Sntb1 – Beta-1-syntrophin, Rattus norvegicus

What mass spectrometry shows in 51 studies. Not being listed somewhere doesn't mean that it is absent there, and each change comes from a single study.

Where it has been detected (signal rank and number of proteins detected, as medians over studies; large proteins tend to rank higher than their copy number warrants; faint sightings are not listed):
submandibular gland [rank 320 of 4700 (1 study)]
left ventricle [rank 510 of 5400 (1 study)]
right ventricle [rank 520 of 5300 (1 study)]
left atrium [rank 550 of 5600 (1 study)]
right atrium [rank 630 of 5700 (1 study)]
heart left ventricle [rank 490 of 3300 (4 studies, 260 to 890)]
heart [rank 570 of 4200 (9 studies, middle half 460 to 650)]
lung [rank 850 of 7600 (2 studies, 840 to 860)]
trigeminal ganglion [rank 1000 of 4800 (1 study)]
skeletal muscle [rank 1000 of 3400 (1 study)]
cardiomyocytes [rank 1300 of 5500 (1 study)]
cochlea [rank 880 of 2000 (1 study)]
cerebellum molecular layer [rank 1400 of 5100 (1 study)]
plantaris muscle [rank 720 of 1100 (1 study)]
medial amygdala [rank 1400 of 4500 (1 study)]
cerebellar white matter [rank 1600 of 4900 (1 study)]
neurointermediate lobe of pituitary [rank 2000 of 7400 (2 studies, 1800 to 2200)]
kidney [rank 2000 of 6500 (2 studies, 1000 to 2900)]
nucleus accumbens [rank 1900 of 5900 (2 studies, 1100 to 2800)]
neocortex [rank 1600 of 3300 (1 study)]
medial prefrontal cortex [rank 1900 of 4500 (1 study)]
hippocampus [rank 2200 of 5600 (5 studies, 1300 to 2800)]
visual cortex [rank 1300 of 1900 (1 study)]
glomerulus [rank 2400 of 6200 (1 study)]
brain [rank 1900 of 3600 (4 studies, 1700 to 2400)]
frontal cortex [rank 2400 of 5800 (2 studies, 1800 to 3000)]
cerebral cortex [rank 2100 of 3900 (1 study)]
bone marrow mesenchymal stromal cells [rank 3000 of 7300 (1 study)]
NR8383 cells [rank 2800 of 6000 (1 study)]
atrial cardiomyocytes [rank 2500 of 4400 (1 study)]
spinal cord [rank 3200 of 6700 (2 studies, 3200 to 3300)]
testis [rank 2800 of 4400 (2 studies, 2200 to 3400)]
kidney tubules [rank 4000 of 5900 (1 study)]

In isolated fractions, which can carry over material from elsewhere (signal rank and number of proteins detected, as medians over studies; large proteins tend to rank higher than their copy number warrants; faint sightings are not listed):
right ventricle, mitochondria [rank 660 of 2500 (1 study)]
L6 myoblasts, membranes [rank 1300 of 6200 (1 study)]

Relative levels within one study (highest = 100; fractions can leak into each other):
lung 100, skeletal muscle 85, kidney 18, testis 15

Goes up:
angiotumoroids of primary rat breast tumor cells co-cultured with adipose-derived microvascular fragments in low-attachment culture vs spheroids of primary rat breast tumor cells grown in low-attachment culture; angiotumoroid (tumor cells plus microvascular fragments) vs tumor cell spheroid: 1.9-fold (n=4)
hippocampus of 8.5-month-old male rats; NHE6 knockout vs wild type: 1.8-fold (n=7)
membrane-enriched fraction of rat L6 myoblast cell line differentiated into myotubes; 1 day of differentiation vs undifferentiated myoblasts: 1.4-fold (n=3)
membrane-enriched fraction of rat L6 myoblast cell line differentiated into myotubes; 3 days of differentiation vs undifferentiated myoblasts: 1.8-fold (n=3)
membrane-enriched fraction of rat L6 myoblast cell line differentiated into myotubes; 7-day myotubes vs undifferentiated myoblasts: 1.8-fold (n=3)

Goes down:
neonatal rat ventricular myocytes in culture; Tbx18 transduction vs GFP transduction: 1.5-fold (n=5)

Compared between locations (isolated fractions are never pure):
Rattus norvegicus; tubules vs glomeruli, after ex vivo perifusion: 5.4-fold lower (n=3)
Rattus norvegicus; lung vs kidney: 5.1-fold higher (n=4)
Rattus norvegicus; leg muscle vs kidney: 5-fold higher (n=4)

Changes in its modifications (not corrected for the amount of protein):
S225 phosphorylation (D3ZWC6): differentiated rat L6 myotubes; hyperosmotic stress vs untreated: 2.6-fold higher (n=3)
S88 phosphorylation (D3ZWC6): differentiated rat L6 myotubes; DNP vs untreated: 2.1-fold lower (n=4)
S88 phosphorylation (D3ZWC6): differentiated rat L6 myotubes; aripiprazole vs untreated: 1.5-fold lower (n=4)
S88 phosphorylation (D3ZWC6): differentiated rat L6 myotubes; hyperosmotic stress vs untreated: 1.6-fold lower (n=3)